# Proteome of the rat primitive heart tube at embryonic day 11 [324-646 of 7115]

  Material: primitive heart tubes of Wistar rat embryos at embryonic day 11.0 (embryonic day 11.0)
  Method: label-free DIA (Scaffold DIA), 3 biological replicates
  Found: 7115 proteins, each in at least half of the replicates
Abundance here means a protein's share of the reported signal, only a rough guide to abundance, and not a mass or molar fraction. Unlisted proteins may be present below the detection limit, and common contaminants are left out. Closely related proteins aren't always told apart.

Copb2 (Coatomer subunit beta'): 440 ppm; Canx (Calnexin): 440 ppm; Rcc2 (Regulator of chromosome condensation 2): 440 ppm; Elavl1 (ELAV-like protein 1): 440 ppm; Psmc1 (26S proteasome regulatory subunit 4): 440 ppm; Pdlim5 (PDZ and LIM domain protein 5): 440 ppm; Tpr (Nucleoprotein TPR): 440 ppm; Glud1 (Glutamate dehydrogenase 1, mitochondrial): 440 ppm; Ndufs1 (NADH-ubiquinone oxidoreductase 75 kDa subunit, mitochondrial): 440 ppm.
G3bp1 (G3BP stress granule assembly factor 1): 440 ppm; Isyna1 (Inositol-3-phosphate synthase 1): 440 ppm; Anxa6 (Annexin A6): 440 ppm; Psmc3 (26S proteasome regulatory subunit 6A): 440 ppm; Ilf3 (Interleukin enhancer-binding factor 3): 440 ppm; Ranbp2 (RAN-binding protein 2): 440 ppm; Rps21 (Small ribosomal subunit protein eS21): 440 ppm; Ddah1 (N(G),N(G)-dimethylarginine dimethylaminohydrolase 1): 440 ppm; Chd4 (DNA helicase): 440 ppm.
Tjp1 (Tight junction protein ZO-1): 430 ppm; Uqcrc1 (Cytochrome b-c1 complex subunit 1, mitochondrial): 430 ppm; Ube2k (E2 ubiquitin-conjugating enzyme): 430 ppm; Fhl1 (Four and a half LIM domains protein 1): 430 ppm; Mthfd1 (C-1-tetrahydrofolate synthase, cytoplasmic): 420 ppm; Tpp2 (Tripeptidyl-peptidase 2): 420 ppm; Tardbp (TAR DNA-binding protein 43): 420 ppm; Naa15 (N(alpha)-acetyltransferase 15, NatA auxiliary subunit): 420 ppm; Psma1 (Proteasome subunit alpha type-1): 420 ppm.
Prmt1 (Protein arginine N-methyltransferase 1): 420 ppm; Rps26 (Small ribosomal subunit protein eS26): 420 ppm; Psmb4 (Proteasome subunit beta type-4): 420 ppm; Sf3a1 (Splicing factor 3a, subunit 1): 410 ppm; Prpf19 (Pre-mRNA-processing factor 19): 410 ppm; Hnrnpf (Heterogeneous nuclear ribonucleoprotein F): 410 ppm; Grb10 (Growth factor receptor-bound protein 10): 410 ppm; Supt16h (FACT complex subunit): 410 ppm; Pgk1 (Phosphoglycerate kinase 1): 410 ppm.
Tpi1 (Triosephosphate isomerase): 410 ppm; Actr2 (Actin-related protein 2): 410 ppm; Arhgap1 (Rho GTPase-activating protein 1): 410 ppm; Gtf2i (General transcription factor II-I): 410 ppm; Htra1 (Serine protease HTRA1): 400 ppm; Tkt (Transketolase): 400 ppm; Copb1 (Coatomer subunit beta): 400 ppm; Atxn10 (Ataxin-10): 400 ppm; Gmps (GMP synthase [glutamine-hydrolyzing]): 400 ppm.
Tubb4b (Tubulin beta-4B chain): 400 ppm; Pgd (6-phosphogluconate dehydrogenase, decarboxylating): 400 ppm; Rab7a (Ras-related protein Rab-7a): 400 ppm; Mcm5 (DNA replication licensing factor MCM5): 400 ppm; Hk2 (Hexokinase-2): 390 ppm; Sf3b2 (Splicing factor 3b, subunit 2): 390 ppm; Top1 (DNA topoisomerase 1): 390 ppm; Rps17 (Small ribosomal subunit protein eS17): 390 ppm; Mcm3 (DNA replication licensing factor MCM3): 390 ppm.
Cap1 (Adenylyl cyclase-associated protein 1): 390 ppm; Cat (Catalase): 390 ppm; Nid2 (Nidogen-2): 390 ppm; Fbl (rRNA 2'-O-methyltransferase fibrillarin): 390 ppm; Pygm (Glycogen phosphorylase, muscle form): 390 ppm; Anxa5 (Annexin A5): 390 ppm; Slc8a1 (Sodium/calcium exchanger 1): 390 ppm; Vars1 (Valine--tRNA ligase): 380 ppm; Rbm14 (RCG48334, isoform CRA_e): 380 ppm.
Msn (Moesin): 380 ppm; Synpo2l (Synaptopodin 2-like): 380 ppm; Psmd3 (Proteasome (Prosome, macropain) 26S subunit, non-ATPase, 3): 380 ppm; Eif3d (Eukaryotic translation initiation factor 3 subunit D): 380 ppm; Gart (Trifunctional purine biosynthetic protein adenosine-3): 380 ppm; Hnrnpr (Heterogeneous nuclear ribonucleoprotein R): 380 ppm; Nme1 (Nucleoside diphosphate kinase A): 380 ppm; Nedd4 (E3 ubiquitin-protein ligase NEDD4): 380 ppm; Ckap4 (Cytoskeleton-associated protein 4): 380 ppm.
Bzw1 (eIF5-mimic protein 2): 370 ppm; Hapln1 (Hyaluronan and proteoglycan link protein 1): 370 ppm; Fga (Fibrinogen alpha chain): 370 ppm; Cad (Aspartate carbamoyltransferase): 370 ppm; Mcm4 (DNA replication licensing factor MCM4): 370 ppm; Psma3 (Proteasome subunit alpha type-3): 370 ppm; Fabp5 (Fatty acid-binding protein 5): 370 ppm; Hnrnpa3 (Heterogeneous nuclear ribonucleoprotein A3): 370 ppm; Col18a1 (Collagen type XVIII alpha 1 chain): 360 ppm.
Elp1 (Elongator complex protein 1): 360 ppm; Cap2 (Adenylyl cyclase-associated protein 2): 360 ppm; Tpm3 (Tropomyosin alpha-3 chain): 360 ppm; Snrnp70 (U1 small nuclear ribonucleoprotein 70 kDa): 360 ppm; C3 (Complement C3): 360 ppm; Cnn1 (Calponin-1): 360 ppm; Rtcb (RNA-splicing ligase RtcB homolog): 360 ppm; Pfkl (ATP-dependent 6-phosphofructokinase, liver type): 360 ppm; Phgdh (D-3-phosphoglycerate dehydrogenase): 360 ppm.
Mapre1 (Microtubule-associated protein RP/EB family member 1): 350 ppm; Snrpd2 (Small nuclear ribonucleoprotein Sm D2): 350 ppm; Nnt (Proton-translocating NAD(P)(+) transhydrogenase): 350 ppm; Eif3i (Eukaryotic translation initiation factor 3 subunit I): 350 ppm; Bpgm (Phosphoglycerate mutase): 350 ppm; Fgg (Fibrinogen gamma chain): 350 ppm; Eea1 (Early endosome antigen 1): 350 ppm; Qars1 (Glutamine--tRNA ligase): 350 ppm; Nt5dc2 (5'-nucleotidase domain-containing protein 2): 350 ppm.
Eif4a3 (Eukaryotic initiation factor 4A-III): 350 ppm; Ola1 (Obg-like ATPase 1): 350 ppm; Kif5b (Kinesin-1 heavy chain): 350 ppm; Sec31a (Protein transport protein Sec31A): 350 ppm; Thop1 (Thimet oligopeptidase): 350 ppm; Fgb (Fibrinogen beta chain): 350 ppm; Pnmt (Phenylethanolamine N-methyltransferase): 350 ppm; Ppat (Amidophosphoribosyltransferase): 350 ppm; Taldo1 (Transaldolase): 350 ppm.
Yars1 (Tyrosine--tRNA ligase, cytoplasmic): 350 ppm; Ehd4 (EH-domain-containing 4): 340 ppm; Ahsa1 (Activator of Hsp90 ATPase activity 1): 340 ppm; H1-1 (Histone H1.1): 340 ppm; Rpn2 (Dolichyl-diphosphooligosaccharide--protein glycosyltransferase subunit 2): 340 ppm; Eif3l (Eukaryotic translation initiation factor 3, subunit 6 interacting protein): 340 ppm; Etf1 (Eukaryotic peptide chain release factor subunit 1): 340 ppm; Smc1a (Structural maintenance of chromosomes protein 1A): 340 ppm; Immt (MICOS complex subunit Mic60): 330 ppm.
Rpl21 (Large ribosomal subunit protein eL21): 330 ppm; Ctps1 (CTP synthase): 330 ppm; Ube2i (SUMO-conjugating enzyme UBC9): 330 ppm; Csde1 (Cold shock domain-containing protein E1): 330 ppm; Ddx6 (RNA helicase): 330 ppm; Sugt1 (Protein SGT1 homolog): 330 ppm; Sarnp (SAP domain-containing ribonucleoprotein): 330 ppm; Lars (Leucyl-tRNA synthetase): 330 ppm; Cdk1 (Cyclin-dependent kinase 1): 330 ppm.
Rrm1 (Ribonucleoside-diphosphate reductase): 330 ppm; Srsf3 (RCG61099, isoform CRA_c): 330 ppm; Lamb1 (Laminin subunit beta 1): 330 ppm; Glrx3 (Glutaredoxin-3): 330 ppm; Nolc1 (Nucleolar and coiled-body phosphoprotein 1): 330 ppm; Hspg2 (Heparan sulfate proteoglycan 2): 330 ppm; Mat2a (S-adenosylmethionine synthase isoform type-2): 330 ppm; Eif3h (Eukaryotic translation initiation factor 3 subunit H): 320 ppm; Sh3bgr (SH3 domain-binding glutamate-rich protein): 320 ppm.
Nup93 (Nuclear pore complex protein Nup93): 320 ppm; Krt8 (Keratin, type II cytoskeletal 8): 320 ppm; Nudt5 (ADP-sugar pyrophosphatase): 320 ppm; Actn1 (Alpha-actinin-1): 320 ppm; Usp5 (Ubiquitin carboxyl-terminal hydrolase): 320 ppm; Galk1 (Galactokinase 1): 320 ppm; Rlc-a (Myosin regulatory light chain RLC-A): 320 ppm; Tmpo (Lamina-associated polypeptide 2, isoform beta): 320 ppm; Aars1 (Alanine--tRNA ligase, cytoplasmic): 320 ppm.
Eif3j (Eukaryotic translation initiation factor 3 subunit J): 320 ppm; Atp5pb (ATP synthase peripheral stalk subunit b, mitochondrial): 320 ppm; Psma5 (Proteasome subunit alpha type-5): 320 ppm; Psmd6 (26S proteasome non-ATPase regulatory subunit 6): 320 ppm; Hdgf (Hepatoma-derived growth factor): 320 ppm; Rad23b (UV excision repair protein RAD23 homolog B): 320 ppm; Akap2 (A-kinase anchor protein 2): 320 ppm; Arcn1 (Coatomer subunit delta): 310 ppm; Csrp3 (Cysteine and glycine-rich protein 3): 310 ppm.
Numa1 (Nuclear mitotic apparatus protein 1): 310 ppm; Cdh2 (Cadherin-2): 310 ppm; Ubr4 (E3 ubiquitin-protein ligase UBR4): 310 ppm; Tfrc (Transferrin receptor protein 1): 310 ppm; Pdlim3 (PDZ and LIM domain protein 3): 310 ppm; Gdi1 (Rab GDP dissociation inhibitor alpha): 310 ppm; Aldh9a1 (4-trimethylaminobutyraldehyde dehydrogenase): 310 ppm; Tagln2 (Transgelin-2): 310 ppm; Xpo1 (Exportin-1): 310 ppm.
Dhx15 (RNA helicase): 310 ppm; Ywhab (14-3-3 protein beta/alpha): 310 ppm; Psma7 (Proteasome subunit alpha type-7): 300 ppm; Igf2bp3 (Insulin-like growth factor 2 mRNA-binding protein 3): 300 ppm; Hnrnph1 (Heterogeneous nuclear ribonucleoprotein H): 300 ppm; Sorbs2 (Sorbin and SH3 domain-containing protein 2): 300 ppm; A1m (Alpha-1-macroglobulin): 300 ppm; Prdx4 (Peroxiredoxin-4): 300 ppm; Ddx1 (ATP-dependent RNA helicase DDX1): 300 ppm.
Dnmt1 (DNA (cytosine-5)-methyltransferase 1): 300 ppm; Farsb (Phenylalanyl-tRNA synthetase beta subunit): 300 ppm; Cluh (Clustered mitochondria protein homolog): 300 ppm; Ank3 (Ankyrin-3): 300 ppm; Ganab (Alpha glucosidase 2 alpha neutral subunit (Predicted)): 300 ppm; Map1b (Microtubule-associated protein 1B): 300 ppm; Sar1a (Inorganic diphosphatase): 300 ppm; Raly (RALY heterogeneous nuclear ribonucleoprotein): 290 ppm; Prep (Prolyl endopeptidase): 290 ppm.
Xpnpep1 (Xaa-Pro aminopeptidase 1): 290 ppm; Rps12 (Small ribosomal subunit protein eS12): 290 ppm; Smarca5 (SWI/SNF related, matrix associated, actin dependent regulator of chromatin, subfamily a, member 5 (Predicted), isoform CRA_a): 290 ppm; Timm13 (Mitochondrial import inner membrane translocase subunit Tim13): 290 ppm; AABR07016623.1 (60S ribosomal protein L28): 290 ppm; Ugdh (UDP-glucose 6-dehydrogenase): 290 ppm; Idh3a (Isocitrate dehydrogenase [NAD] subunit alpha, mitochondrial): 290 ppm; Psmd13 (26S proteasome non-ATPase regulatory subunit 13): 290 ppm; Nop58 (Nucleolar protein 58): 290 ppm.
Igf2bp2 (Insulin-like growth factor 2 mRNA-binding protein 2): 290 ppm; Eif3f (Eukaryotic translation initiation factor 3 subunit F): 290 ppm; Prkcsh (Glucosidase 2 subunit beta): 290 ppm; Lap3 (Cytosol aminopeptidase): 280 ppm; Rpl36a (Large ribosomal subunit protein eL42): 280 ppm; Mki67 (Marker of proliferation Ki-67): 280 ppm; Api5 (Api5 protein): 280 ppm; Anp32a (Acidic leucine-rich nuclear phosphoprotein 32 family member A): 280 ppm; Psmb2 (Proteasome subunit beta type-2): 280 ppm.
D3ZFK7 (Ribosomal_L23eN domain-containing protein): 280 ppm, seen in 2 of 3; Myo18a (Unconventional myosin-XVIIIa): 280 ppm; Apex1 (DNA repair nuclease/redox regulator APEX1): 280 ppm; Ptma (Prothymosin alpha): 280 ppm; Afdn (Afadin): 280 ppm; Rpl34 (Large ribosomal subunit protein eL34): 280 ppm; Ldb3 (LIM domain-binding 3): 280 ppm; Clic4 (Chloride intracellular channel protein 4): 280 ppm; Ckap5 (Cytoskeleton-associated protein 5): 280 ppm.
Flnb (Filamin B): 280 ppm; Prkar1a (cAMP-dependent protein kinase type I-alpha regulatory subunit): 280 ppm; Tpm2 (Tropomyosin beta chain): 280 ppm; Arpc4 (Actin-related protein 2/3 complex subunit 4): 280 ppm; Eif4g2 (Eukaryotic translation initiation factor 4, gamma 2): 280 ppm; Arpc2 (Actin-related protein 2/3 complex subunit 2): 280 ppm; Usp9x (Ubiquitinyl hydrolase 1): 280 ppm; Eif5 (Eukaryotic translation initiation factor 5): 270 ppm; Itgb1 (Integrin beta-1): 270 ppm.
Pafah1b1 (Platelet-activating factor acetylhydrolase IB subunit alpha): 270 ppm; Jup (Junction plakoglobin): 270 ppm; Ube2d3 (Ubiquitin-conjugating enzyme E2 D3): 270 ppm; Hpx (Hemopexin): 270 ppm; Pcbp2 (Poly(rC)-binding protein 2): 270 ppm; Rbbp7 (Histone-binding protein RBBP7): 270 ppm; Acta2 (Actin, aortic smooth muscle): 270 ppm; Ctnnb1 (Catenin beta-1): 260 ppm; Ddx39b (Spliceosome RNA helicase Ddx39b): 260 ppm.
Acly (ATP-citrate synthase): 260 ppm; Hint1 (Adenosine 5'-monophosphoramidase HINT1): 260 ppm; Nes (Nestin): 260 ppm; Psmc6 (Proteasome 26S subunit, ATPase 6): 260 ppm; Psmc4 (26S proteasome regulatory subunit 6B): 260 ppm; Lmnb2 (Lamin B2): 260 ppm; Smc4 (Structural maintenance of chromosomes protein): 260 ppm; Tars1 (Threonine--tRNA ligase 1, cytoplasmic): 260 ppm; Nop2 (NOP2 nucleolar protein): 260 ppm.
Rangap1 (RAN GTPase-activating protein 1): 260 ppm; Abce1 (ATP-binding cassette subfamily E member 1): 260 ppm; Anp32e (Acidic leucine-rich nuclear phosphoprotein 32 family member E): 260 ppm; Ptges3 (Prostaglandin E synthase 3): 260 ppm; Ipo7 (Importin 7): 260 ppm; Nucb1 (Nucleobindin-1): 260 ppm; Psme1 (Proteasome activator complex subunit 1): 260 ppm; Pdlim1 (PDZ and LIM domain protein 1): 250 ppm; Tln2 (Talin 2): 250 ppm.
Fxr1 (RNA-binding protein FXR1): 250 ppm; Gars1 (Glycine--tRNA ligase): 250 ppm; Psmd11 (26S proteasome non-ATPase regulatory subunit 11): 250 ppm; Psmb5 (Proteasome subunit beta type-5): 250 ppm; Zyx (Zyxin): 250 ppm; Actr3 (Actin-related protein 3): 250 ppm; Smc2 (Structural maintenance of chromosomes protein): 250 ppm; Uggt1 (UDP-glucose:glycoprotein glucosyltransferase 1): 250 ppm; Hsd17b4 (Peroxisomal multifunctional enzyme type 2): 250 ppm.
Snrpd3 (Small nuclear ribonucleoprotein Sm D3): 250 ppm; Ywhag (14-3-3 protein gamma): 250 ppm; Etfa (Electron transfer flavoprotein subunit alpha, mitochondrial): 250 ppm; Sars1 (Serine--tRNA ligase, cytoplasmic): 250 ppm; Smc3 (Structural maintenance of chromosomes protein 3): 250 ppm; Cdc37 (Hsp90 co-chaperone Cdc37): 250 ppm; Pdhb (Pyruvate dehydrogenase E1 component subunit beta, mitochondrial): 250 ppm; Eif5b (Eukaryotic translation initiation factor 5B): 250 ppm; Ugp2 (UTP--glucose-1-phosphate uridylyltransferase): 250 ppm.
Ipo5 (Importin 5): 250 ppm; Strap (Serine-threonine kinase receptor-associated protein): 240 ppm; Sar1b (Small COPII coat GTPase SAR1B): 240 ppm; Etfb (Electron transfer flavoprotein subunit beta): 240 ppm; Fbln1 (Fibulin-1): 240 ppm; Qki (KH domain-containing RNA-binding protein QKI): 240 ppm; Szt2 (SZT2 subunit of KICSTOR complex): 240 ppm; Ewsr1 (RNA-binding protein EWS-like): 240 ppm; Atp5pd (ATP synthase peripheral stalk subunit d, mitochondrial): 240 ppm.
Rpl14 (Large ribosomal subunit protein eL14): 240 ppm; Ide (Insulin-degrading enzyme): 240 ppm; LOC100360573 (40S ribosomal protein S12): 240 ppm; Serbp1 (SERPINE1 mRNA-binding protein 1): 240 ppm; Txnl1 (Thioredoxin-like protein 1): 240 ppm; Obsl1 (Obscurin-like protein 1): 240 ppm; Lamc1 (Laminin subunit gamma 1): 240 ppm; Acp1 (Low molecular weight phosphotyrosine protein phosphatase): 240 ppm; Cacybp (Calcyclin-binding protein): 240 ppm.
Syncrip (Heterogeneous nuclear ribonucleoprotein Q): 240 ppm; Macroh2a1 (Core histone macro-H2A.1): 240 ppm; Thrap3 (Thyroid hormone receptor-associated protein 3): 240 ppm; Krt19 (Keratin, type I cytoskeletal 19): 240 ppm; Myef2 (Myelin expression factor 2): 240 ppm; Aimp1 (Aminoacyl tRNA synthetase complex-interacting multifunctional protein 1): 240 ppm; Snrpb (Small nuclear ribonucleoprotein-associated protein B): 240 ppm; Nup205 (Nucleoporin 205): 240 ppm; Arf5 (ADP-ribosylation factor 5): 240 ppm.
Bcam (Basal cell adhesion molecule): 230 ppm; Ndufa4 (NDUFA4, mitochondrial complex-associated): 230 ppm; Rdx (Radixin): 230 ppm; Hnrnpul2 (Heterogeneous nuclear ribonucleoprotein U-like 2): 230 ppm; Vdac3 (Non-selective voltage-gated ion channel VDAC3): 230 ppm; Ppp1r12a (Protein phosphatase 1 regulatory subunit 12A): 230 ppm; Smyd1 (RCG56113, isoform CRA_a): 230 ppm; Prdx3 (Thioredoxin-dependent peroxide reductase, mitochondrial): 230 ppm; Kars1 (Lysine--tRNA ligase): 230 ppm.
Arl3 (ADP-ribosylation factor-like protein 3): 230 ppm; Palm2 (Paralemmin 2): 230 ppm; Pdha1 (Pyruvate dehydrogenase E1 component subunit alpha, somatic form, mitochondrial): 230 ppm; Svil (Supervillin): 230 ppm; Sumo4 (Small ubiquitin-related modifier): 230 ppm; Pfas (Formylglycinamide ribonucleotide amidotransferase): 230 ppm; Abcf1 (ATP-binding cassette sub-family F member 1): 230 ppm; Pdcd6ip (Programmed cell death 6-interacting protein): 230 ppm; Adk (Adenosine kinase): 230 ppm.
Rpl10a (Large ribosomal subunit protein uL1): 230 ppm; F1M265 (Uncharacterized protein): 220 ppm; Impa1 (Inositol monophosphatase 1): 220 ppm; Utrn (Utrophin): 220 ppm; Eif4h (Eukaryotic translation initiation factor 4H): 220 ppm; Ddost (Dolichyl-diphosphooligosaccharide--protein glycosyltransferase 48 kDa subunit): 220 ppm; Nars (Asparagine--tRNA ligase): 220 ppm; Fbll1 (Fibrillarin-like 1): 220 ppm; Lin28a (Lin-28 homolog A): 220 ppm.
Rbbp4 (RB-binding protein 4, chromatin-remodeling factor): 220 ppm; Snu13 (NHP2-like protein 1): 220 ppm; Uso1 (General vesicular transport factor p115): 220 ppm; Sumo3 (Small ubiquitin-related modifier 3): 220 ppm; Psmd14 (26S proteasome regulatory subunit RPN11): 220 ppm; Hip1 (Huntingtin interacting protein 1, isoform CRA_a): 220 ppm; Sgta (Small glutamine-rich tetratricopeptide repeat-containing protein alpha): 220 ppm; Gstp1 (Glutathione S-transferase P): 220 ppm.